DG 35:1

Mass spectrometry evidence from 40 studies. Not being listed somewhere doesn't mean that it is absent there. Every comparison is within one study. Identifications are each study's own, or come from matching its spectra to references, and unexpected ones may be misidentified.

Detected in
blood plasma (Homo sapiens) | 7 studies
blood serum (Homo sapiens) | 4 studies
sciatic nerve (Mus musculus) | 3 studies
liver (Mus musculus) | 3 studies
Huh-7 Lok cells (Homo sapiens) | 2 studies
kidney (Mus musculus) | 2 studies
retina (Mus musculus) | 2 studies
blood plasma (Mus musculus) | 2 studies
skeletal muscle (Mus musculus) | 2 studies
eggs (Aedes albopictus) | 1 study
Huh7 cells (Homo sapiens) | 1 study
subcutaneous adipose tissue (Homo sapiens) | 1 study
GSC 8-11 cells (Homo sapiens) | 1 study
skeletal muscle (Homo sapiens) | 1 study
muscle (Homo sapiens) | 1 study
liver (Homo sapiens) | 1 study
prostate (Homo sapiens) | 1 study
frontal cortex (Homo sapiens) | 1 study
Hep3B cells (Homo sapiens) | 1 study
dorsal root ganglion (Mus musculus) | 1 study
macrophages (Mus musculus) | 1 study
epididymal adipose tissue (Mus musculus) | 1 study
cecum (Mus musculus) | 1 study
cecum (Mus musculus with Bacteroides thetaiotaomicron) | 1 study
lung airways (Mus musculus) | 1 study
heart (Mus musculus) | 1 study
inguinal adipose tissue (Mus musculus) | 1 study
perigonadal adipose tissue (Mus musculus) | 1 study
cerebral cortex (Mus musculus) | 1 study
feces (Mus musculus) | 1 study
blood plasma (Rattus norvegicus) | 1 study
supraspinatus muscle (Rattus norvegicus) | 1 study
distal colon (Rattus norvegicus) | 1 study
liver (Rattus norvegicus) | 1 study
feces (microbial community with Homo sapiens) | 1 study

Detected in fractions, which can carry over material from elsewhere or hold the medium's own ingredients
frontal cortex, extracellular vesicles (Homo sapiens) | 1 study
cultured cells, culture medium (Veillonella parvula) | 1 study

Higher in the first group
lactate plus nitrate vs lactate alone — Veillonella parvula cells grown anaerobically in SK medium — 2.7x (n=3)
db/db diabetic vs db/m control — sciatic nerve of mice — 1.7x (n=10)

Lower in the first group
high-fat diet vs control diet, at 16 weeks — blood plasma of male C57BL/6 mice — 1.8x (n=10)
10 days after rotator cuff tear vs before tear — left supraspinatus muscle of rats — 1.9x (n=5)